**Neurospora crassa tim44 Mitochondrial import inner membrane translocase subunit TIM44**

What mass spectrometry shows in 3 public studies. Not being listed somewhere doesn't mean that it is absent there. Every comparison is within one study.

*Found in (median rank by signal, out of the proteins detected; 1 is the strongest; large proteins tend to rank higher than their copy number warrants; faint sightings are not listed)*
mycelium | rank 510 of 3600 (1 study)
conidia | rank 510 of 3600 (1 study)
cultured cells | rank 660 of 3200 (2 studies, 520 to 810)